Phosphoglycerate kinase (pgk) in Francisella tularensis

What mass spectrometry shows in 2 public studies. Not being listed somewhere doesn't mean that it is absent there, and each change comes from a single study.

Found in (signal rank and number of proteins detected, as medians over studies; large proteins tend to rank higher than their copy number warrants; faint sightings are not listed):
cultured cells; rank 110 of 1300 (1 study)

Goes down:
lpxD1 null mutant vs wild type, both at 18 °C [membrane-enriched fraction of Francisella tularensis subsp. novicida U112 cultures]: 2.6-fold (n=3)
lpxL null mutant vs wild type, both at 21 °C [membrane-enriched fraction of Francisella tularensis subsp. novicida U112 cultures]: 1.7-fold (n=3)